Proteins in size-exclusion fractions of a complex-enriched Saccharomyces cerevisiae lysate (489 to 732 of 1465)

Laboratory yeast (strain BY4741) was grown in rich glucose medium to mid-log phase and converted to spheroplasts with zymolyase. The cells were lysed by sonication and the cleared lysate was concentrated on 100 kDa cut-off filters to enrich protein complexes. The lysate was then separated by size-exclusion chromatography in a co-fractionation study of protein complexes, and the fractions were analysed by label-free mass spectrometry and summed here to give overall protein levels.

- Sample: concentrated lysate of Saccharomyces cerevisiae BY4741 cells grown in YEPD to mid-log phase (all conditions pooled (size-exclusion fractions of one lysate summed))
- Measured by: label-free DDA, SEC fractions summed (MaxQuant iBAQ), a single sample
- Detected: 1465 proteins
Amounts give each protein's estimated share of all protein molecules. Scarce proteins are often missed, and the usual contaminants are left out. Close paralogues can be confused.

| rank | gene | protein | share (ppm) |
| --- | --- | --- | --- |
| 489 | YBT1 | ATP-dependent bile acid permease | 85 |
| 490 | CKB1 | Casein kinase II subunit beta | 85 |
| 491 | SEC26 | Coatomer subunit beta | 85 |
| 492 | RPF1 | Ribosome production factor 1 | 84 |
| 493 | RUD3 | GRIP domain-containing protein RUD3 | 84 |
| 494 | IDI1 | Isopentenyl-diphosphate delta-isomerase | 83 |
| 495 | PUB1 | Nuclear and cytoplasmic polyadenylated RNA-binding protein PUB1 | 83 |
| 496 | SEC18 | Vesicular-fusion protein SEC18 | 83 |
| 497 | SBA1 | Co-chaperone protein SBA1 | 82 |
| 498 | ACC1 | Acetyl-CoA carboxylase | 82 |
| 499 | BIR1 | Chromosomal passenger complex protein BIR1 | 82 |
| 500 | CDC10 | Cell division control protein 10 | 82 |
| 501 | SRP68 | Signal recognition particle subunit SRP68 | 82 |
| 502 | PRP43 | Pre-mRNA-splicing factor ATP-dependent RNA helicase PRP43 | 82 |
| 503 | SFH1 | Chromatin structure-remodeling complex subunit SFH1 | 82 |
| 504 | CCP1 | Cytochrome c peroxidase, mitochondrial | 81 |
| 505 | YDR341C | Arginine--tRNA ligase, cytoplasmic | 80 |
| 506 | PMR1 | Calcium-transporting ATPase 1 | 80 |
| 507 | FPR4 | FK506-binding protein 4 | 79 |
| 508 | SKP1 | Suppressor of kinetochore protein 1 | 79 |
| 509 | SEC24 | Protein transport protein SEC24 | 78 |
| 510 | SHP1 | UBX domain-containing protein 1 | 78 |
| 511 | SRP72 | Signal recognition particle subunit SRP72 | 78 |
| 512 | VTC3 | Vacuolar transporter chaperone 3 complex subunit 3 | 78 |
| 513 | RPL22B | Large ribosomal subunit protein eL22B | 78 |
| 514 | EMP24 | Endosomal protein P24B | 77 |
| 515 | VAC8 | Vacuolar protein 8 | 77 |
| 516 | END3 | Actin cytoskeleton-regulatory complex protein END3 | 77 |
| 517 | TMA16 | Translation machinery-associated protein 16 | 76 |
| 518 | RSC8 | Chromatin structure-remodeling complex protein RSC8 | 76 |
| 519 | SPT5 | Transcription elongation factor SPT5 | 76 |
| 520 | ERG10 | Acetyl-CoA acetyltransferase | 75 |
| 521 | TRP5 | Tryptophan synthase | 75 |
| 522 | HRP1 | Nuclear polyadenylated RNA-binding protein 4 | 75 |
| 523 | UGP1 | UTP--glucose-1-phosphate uridylyltransferase | 75 |
| 524 | MPP6 | M-phase phosphoprotein 6 homolog | 75 |
| 525 | NSA2 | Ribosome biogenesis protein NSA2 | 75 |
| 526 | ACO1 | Aconitate hydratase, mitochondrial | 73 |
| 527 | PMI40 | Mannose-6-phosphate isomerase | 73 |
| 528 | GCD2 | Translation initiation factor eIF2B subunit delta | 73 |
| 529 | YMR074C | Uncharacterized protein YMR074C | 73 |
| 530 | TOP2 | DNA topoisomerase 2 | 73 |
| 531 | RFA1 | Replication factor A protein 1 | 72 |
| 532 | RMT2 | Protein arginine N-methyltransferase 2 | 72 |
| 533 | MNN5 | Alpha-1,2-mannosyltransferase MNN5 | 72 |
| 534 | GDI1 | Rab GDP-dissociation inhibitor | 71 |
| 535 | VPS21 | Vacuolar protein sorting-associated protein 21 | 71 |
| 536 | SRP14 | Signal recognition particle subunit SRP14 | 71 |
| 537 | TCB3 | Tricalbin-3 | 71 |
| 538 | SPT6 | Transcription elongation factor SPT6 | 71 |
| 539 | YNL208W | Uncharacterized protein YNL208W | 70 |
| 540 | AHP1 | Peroxiredoxin AHP1 | 70 |
| 541 | TKL1 | Transketolase 1 | 70 |
| 542 | GAR1 | H/ACA ribonucleoprotein complex subunit GAR1 | 69 |
| 543 | NOP6 | Nucleolar protein 6 | 69 |
| 544 | TPS2 | Trehalose-phosphatase | 69 |
| 545 | GCD6 | Translation initiation factor eIF2B subunit epsilon | 68 |
| 546 | LYS12 | Homoisocitrate dehydrogenase, mitochondrial | 68 |
| 547 | DBP9 | ATP-dependent RNA helicase DBP9 | 68 |
| 548 | LSC2 | Succinate--CoA ligase [ADP-forming] subunit beta, mitochondrial | 67 |
| 549 | NEW1 | [NU+] prion formation protein 1 | 67 |
| 550 | MDM38 | Mitochondrial distribution and morphology protein 38 | 67 |
| 551 | GLN4 | Glutamine--tRNA ligase | 67 |
| 552 | TRP2 | Anthranilate synthase component 1 | 67 |
| 553 | CPS1 | Carboxypeptidase S | 67 |
| 554 | NIP7 | 60S ribosome subunit biogenesis protein NIP7 | 67 |
| 555 | ESF1 | Pre-rRNA-processing protein ESF1 | 67 |
| 556 | ALD4 | Potassium-activated aldehyde dehydrogenase, mitochondrial | 67 |
| 557 | TOM70 | Mitochondrial import receptor subunit TOM70 | 66 |
| 558 | LSO2 | Protein LSO2 | 66 |
| 559 | SEM1 | 26S proteasome complex subunit SEM1 | 66 |
| 560 | DIS3 | Exosome complex exonuclease DIS3 | 66 |
| 561 | NOB1 | 20S-pre-rRNA D-site endonuclease NOB1 | 66 |
| 562 | TIM9 | Mitochondrial import inner membrane translocase subunit TIM9 | 66 |
| 563 | NOP15 | Ribosome biogenesis protein 15 | 65 |
| 564 | RPA49 | DNA-directed RNA polymerase I subunit RPA49 | 65 |
| 565 | MAK11 | Protein MAK11 | 64 |
| 566 | ERG9 | Squalene synthase ERG9 | 64 |
| 567 | SRP21 | Signal recognition particle subunit SRP21 | 64 |
| 568 | PHO84 | Inorganic phosphate transporter PHO84 | 64 |
| 569 | ARO3 | Phospho-2-dehydro-3-deoxyheptonate aldolase, phenylalanine-inhibited | 64 |
| 570 | RSP5 | E3 ubiquitin-protein ligase RSP5 | 64 |
| 571 | RET1 | DNA-directed RNA polymerase III subunit RPC2 | 64 |
| 572 | LOC1 | 60S ribosomal subunit assembly/export protein LOC1 | 64 |
| 573 | CMS1 | Protein CMS1 | 64 |
| 574 | YER134C | Putative magnesium-dependent phosphatase YER134C | 62 |
| 575 | PGA2 | Processing of GAS1 and ALP protein 2 | 62 |
| 576 | NPL6 | Chromatin structure-remodeling complex subunit RSC7 | 62 |
| 577 | GCN1 | eIF-2-alpha kinase activator GCN1 | 62 |
| 578 | SEC27 | Coatomer subunit beta' | 62 |
| 579 | FAA4 | Long-chain-fatty-acid--CoA ligase 4 | 62 |
| 580 | DRS1 | ATP-dependent RNA helicase DRS1 | 61 |
| 581 | TRM10 | tRNA (guanine(9)-N1)-methyltransferase | 61 |
| 582 | ENT2 | Epsin-2 | 61 |
| 583 | UTP10 | U3 small nucleolar RNA-associated protein 10 | 61 |
| 584 | SPF1 | Endoplasmic reticulum transmembrane helix translocase | 61 |
| 585 | GTT1 | Glutathione S-transferase 1 | 61 |
| 586 | UBC6 | Ubiquitin-conjugating enzyme E2 6 | 61 |
| 587 | PGM1 | Phosphoglucomutase 1 | 61 |
| 588 | A0A0N8WLK4 |  | 60 |
| 589 | YCF1 | Metal resistance protein YCF1 | 60 |
| 590 | YCR051W | Ankyrin repeat-containing protein YCR051W | 60 |
| 591 | KGD2 | Dihydrolipoyllysine-residue succinyltransferase component of 2-oxoglutarate dehydrogenase complex, mitochondrial | 59 |
| 592 | IMP3 | U3 small nucleolar ribonucleoprotein protein IMP3 | 59 |
| 593 | RRP4 | Exosome complex component RRP4 | 59 |
| 594 | DDP1 | Diphosphoinositol polyphosphate phosphohydrolase DDP1 | 59 |
| 595 | ADE4 | Amidophosphoribosyltransferase | 59 |
| 596 | YVH1 | Tyrosine-protein phosphatase YVH1 | 59 |
| 597 | MET6 | 5-methyltetrahydropteroyltriglutamate--homocysteine methyltransferase | 58 |
| 598 | ADE6 | Phosphoribosylformylglycinamidine synthase | 58 |
| 599 | CRP1 | Cruciform DNA-recognizing protein 1 | 58 |
| 600 | ETT1 | Enhancer of translation termination 1 | 58 |
| 601 | EHT1 | Medium-chain fatty acid ethyl ester synthase/esterase 2 | 57 |
| 602 | TPS1 | Alpha,alpha-trehalose-phosphate synthase [UDP-forming] 56 kDa subunit | 57 |
| 603 | YPT7 | Ypt/Rab-type GTPase YPT7 | 57 |
| 604 | DYS1 | Deoxyhypusine synthase | 57 |
| 605 | ADE17 | Bifunctional purine biosynthesis protein ADE17 | 57 |
| 606 | APD1 | Actin patches distal protein 1 | 56 |
| 607 | ARC15 | Actin-related protein 2/3 complex subunit 5 | 56 |
| 608 | SEC23 | Protein transport protein SEC23 | 56 |
| 609 | BUD14 | Bud site selection protein 14 | 56 |
| 610 | TMA46 | Translation machinery-associated protein 46 | 56 |
| 611 | PDA1 | Pyruvate dehydrogenase E1 component subunit alpha, mitochondrial | 56 |
| 612 | UTP25 | U3 small nucleolar RNA-associated protein 25 | 56 |
| 613 | SEC11 | Signal peptidase complex catalytic subunit SEC11 | 55 |
| 614 | MTC1 | Maintenance of telomere capping protein 1 | 55 |
| 615 | GLT1 | Glutamate synthase [NADH] | 55 |
| 616 | ABP140 | tRNA(Thr) (cytosine(32)-N(3))-methyltransferase | 55 |
| 617 | LCB2 | Serine palmitoyltransferase 2 | 55 |
| 618 | NPL4 | Nuclear protein localization protein 4 | 54 |
| 619 | YCK1 | Casein kinase I homolog 1 | 54 |
| 620 | GCS1 | ADP-ribosylation factor GTPase-activating protein GCS1 | 54 |
| 621 | NBR9 | Endonuclease NBR9 | 54 |
| 622 | NOC2 | Nucleolar complex protein 2 | 54 |
| 623 | COP1 | Coatomer subunit alpha | 53 |
| 624 | YBL036C | Pyridoxal phosphate homeostasis protein | 53 |
| 625 | ERG3 | Delta(7)-sterol 5(6)-desaturase ERG3 | 53 |
| 626 | PDB1 | Pyruvate dehydrogenase E1 component subunit beta, mitochondrial | 53 |
| 627 | RBG1 | Ribosome-interacting GTPase 1 | 53 |
| 628 | MTR4 | ATP-dependent RNA helicase DOB1 | 53 |
| 629 | CAJ1 | Protein CAJ1 | 52 |
| 630 | YTM1 | Ribosome biogenesis protein YTM1 | 52 |
| 631 | SRV2 | Adenylyl cyclase-associated protein | 52 |
| 632 | UTP7 | U3 small nucleolar RNA-associated protein 7 | 52 |
| 633 | TRP3 | Multifunctional tryptophan biosynthesis protein | 52 |
| 634 | WBP1 | Dolichyl-diphosphooligosaccharide--protein glycosyltransferase subunit WBP1 | 51 |
| 635 | VIN7_6147 | serine--tRNA ligase | 51 |
| 636 | BBC1 | Myosin tail region-interacting protein MTI1 | 51 |
| 637 | SUA7 | Transcription initiation factor IIB | 51 |
| 638 | ADE1 | Phosphoribosylaminoimidazole-succinocarboxamide synthase | 50 |
| 639 | HOM3 | Aspartokinase | 50 |
| 640 | GRE2 | NADPH-dependent methylglyoxal reductase GRE2 | 50 |
| 641 | YGR054W | Eukaryotic translation initiation factor 2A | 50 |
| 642 | SER33 | D-3-phosphoglycerate dehydrogenase 2 | 50 |
| 643 | CSL4 | Exosome complex component CSL4 | 50 |
| 644 | RFC4 | Replication factor C subunit 4 | 49 |
| 645 | KRI1 | Protein KRI1 | 49 |
| 646 | RRP46 | Exosome complex component RRP46 | 49 |
| 647 | PRS3 | Ribose-phosphate pyrophosphokinase 3 | 49 |
| 648 | IXR1 | Intrastrand cross-link recognition protein | 49 |
| 649 | YHB1 | Flavohemoprotein | 48 |
| 650 | HCA4 | ATP-dependent RNA helicase HCA4 | 48 |
| 651 | URA4 | Dihydroorotase | 48 |
| 652 | APT1 | Adenine phosphoribosyltransferase 1 | 48 |
| 653 | GUA1 | GMP synthase [glutamine-hydrolyzing] | 48 |
| 654 | YRA2 | RNA annealing protein YRA2 | 48 |
| 655 | GLK1 | Glucokinase-1 | 47 |
| 656 | ASN2 | Asparagine synthetase [glutamine-hydrolyzing] 2 | 47 |
| 657 | YPL225W | Protein PBDC1 homolog | 47 |
| 658 | HEM3 | Porphobilinogen deaminase | 47 |
| 659 | STH1 | Nuclear protein STH1/NPS1 | 47 |
| 660 | SRP40 | Suppressor protein SRP40 | 47 |
| 661 | ENP1 | Essential nuclear protein 1 | 46 |
| 662 | MET14 | Adenylyl-sulfate kinase | 46 |
| 663 | EFG1 | rRNA-processing protein EFG1 | 46 |
| 664 | MCK1 | Protein kinase MCK1 | 46 |
| 665 | GGA2 | ADP-ribosylation factor-binding protein GGA2 | 46 |
| 666 | INO80 | Chromatin-remodeling ATPase INO80 | 46 |
| 667 | ESS1 | Peptidyl-prolyl cis-trans isomerase ESS1 | 46 |
| 668 | BUD20 | Bud site selection protein 20 | 45 |
| 669 | ACB1 | Acyl-CoA-binding protein | 45 |
| 670 | LSB3 | LAS seventeen-binding protein 3 | 45 |
| 671 | YOR283W | Broad-specificity phosphatase YOR283W | 45 |
| 672 | CNB1 | Calcineurin subunit B | 45 |
| 673 | NPA3 | GPN-loop GTPase 1 | 45 |
| 674 | SAC1 | Phosphatidylinositol-3-phosphatase SAC1 | 45 |
| 675 | ERP1 | Protein ERP1 | 45 |
| 676 | TOM20 | Mitochondrial import receptor subunit TOM20 | 45 |
| 677 | UTP22 | U3 small nucleolar RNA-associated protein 22 | 44 |
| 678 | IFA38 | Very-long-chain 3-oxoacyl-CoA reductase | 44 |
| 679 | ROK1 | ATP-dependent RNA helicase ROK1 | 44 |
| 680 | YSA1 | ADP-ribose pyrophosphatase | 44 |
| 681 | NMD3 | 60S ribosomal export protein NMD3 | 44 |
| 682 | ZWF1 | Glucose-6-phosphate 1-dehydrogenase | 44 |
| 683 | DIB1 | Spliceosomal protein DIB1 | 44 |
| 684 | OLE1 | Acyl-CoA desaturase 1 | 44 |
| 685 | SPN1 | Transcription factor SPN1 | 44 |
| 686 | VTC2 | Vacuolar transporter chaperone complex subunit 2 | 43 |
| 687 | NOP4 | Nucleolar protein 4 | 43 |
| 688 | RTF1 | RNA polymerase-associated protein RTF1 | 43 |
| 689 | ADE12 | Adenylosuccinate synthetase | 43 |
| 690 | HNT3 | Aprataxin-like protein | 43 |
| 691 | AMD1 | AMP deaminase | 42 |
| 692 | VPH1 | V-type proton ATPase subunit a, vacuolar isoform | 42 |
| 693 | RRP12 | Ribosomal RNA-processing protein 12 | 42 |
| 694 | CCS1 | Superoxide dismutase 1 copper chaperone | 42 |
| 695 | RDI1 | Rho GDP-dissociation inhibitor | 42 |
| 696 | TIM50 | Mitochondrial import inner membrane translocase subunit TIM50 | 42 |
| 697 | NCB2 | Negative cofactor 2 complex subunit beta | 42 |
| 698 | RSM10 | Small ribosomal subunit protein uS10m | 42 |
| 699 | EMC1 | ER membrane protein complex subunit 1 | 41 |
| 700 | QRI1 | UDP-N-acetylglucosamine pyrophosphorylase | 41 |
| 701 | ARD1 | N-terminal acetyltransferase A complex catalytic subunit ARD1 | 41 |
| 702 | TIM23 | Mitochondrial import inner membrane translocase subunit TIM23 | 40 |
| 703 | BDF1 | Bromodomain-containing factor 1 | 40 |
| 704 | FCF1 | rRNA-processing protein FCF1 | 40 |
| 705 | NOP12 | Nucleolar protein 12 | 40 |
| 706 | UTP8 | U3 small nucleolar RNA-associated protein 8 | 40 |
| 707 | SFM1 | Protein arginine N-methyltransferase SFM1 | 40 |
| 708 | CRN1 | Coronin-like protein | 40 |
| 709 | PRS4 | Ribose-phosphate pyrophosphokinase 4 | 40 |
| 710 | SVP26 | Protein SVP26 | 40 |
| 711 | SAS10 | Something about silencing protein 10 | 40 |
| 712 | MDJ1 | DnaJ homolog 1, mitochondrial | 40 |
| 713 | RRP3 | ATP-dependent rRNA helicase RRP3 | 39 |
| 714 | IKI3 | Elongator complex protein 1 | 39 |
| 715 | UBC9 | SUMO-conjugating enzyme UBC9 | 39 |
| 716 | PUS7 | Multisubstrate pseudouridine synthase 7 | 39 |
| 717 | SEC61 | Protein transport protein SEC61 | 38 |
| 718 | RFC3 | Replication factor C subunit 3 | 38 |
| 719 | YCR087C-A | UPF0743 protein YCR087C-A | 38 |
| 720 | DBP3 | ATP-dependent RNA helicase DBP3 | 38 |
| 721 | THR1 | Homoserine kinase | 38 |
| 722 | MYO2 | Myosin-2 | 38 |
| 723 | MCR1 | NADH-cytochrome b5 reductase 2 | 38 |
| 724 | ADH6 | NADP-dependent alcohol dehydrogenase 6 | 38 |
| 725 | SEC31 | Protein transport protein SEC31 | 38 |
| 726 | BCY1 | cAMP-dependent protein kinase regulatory subunit | 38 |
| 727 | HIS5 | Histidinol-phosphate aminotransferase | 38 |
| 728 | ERV29 | ER-derived vesicles protein ERV29 | 37 |
| 729 | RQC2 | Ribosome quality control complex subunit 2 | 37 |
| 730 | RPO31 | DNA-directed RNA polymerase III subunit RPC1 | 37 |
| 731 | UTP4 | U3 small nucleolar RNA-associated protein 4 | 36 |
| 732 | GLO3 | ADP-ribosylation factor GTPase-activating protein GLO3 | 36 |